## Microtubule-actin cross-linking factor 1 (5576237), Aedes aegypti

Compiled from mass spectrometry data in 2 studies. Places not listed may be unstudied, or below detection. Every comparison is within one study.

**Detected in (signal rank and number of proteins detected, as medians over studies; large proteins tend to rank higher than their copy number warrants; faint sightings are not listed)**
• testis (Aedes aegypti with Wolbachia pipientis) | no. 200 of 2400 (1 study)
• Aag-2 cells | no. 750 of 1400 (1 study)
• Aag-2 cells (Aedes aegypti with Chikungunya virus) | no. 740 of 1300 (1 study)

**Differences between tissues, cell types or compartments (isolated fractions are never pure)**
• Aedes aegypti; early embryo vs testis: quantified only in testis (n=3)